**Toxoplasma gondii TGGT1_206480, Uncharacterized protein**

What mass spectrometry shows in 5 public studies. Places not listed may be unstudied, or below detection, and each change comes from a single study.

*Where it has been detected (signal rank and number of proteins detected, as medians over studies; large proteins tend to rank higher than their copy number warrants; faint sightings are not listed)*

* tachyzoites; #1400 of 4400 (3 studies, 900 to 1400)
* cultured cells; #1300 of 2600 (1 study)

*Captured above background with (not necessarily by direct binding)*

* anti-HA immunoprecipitations from Toxoplasma gondii tachyzoites | SDHB-HA pull-down vs QCR2-HA pull-down | 19-fold (n=4)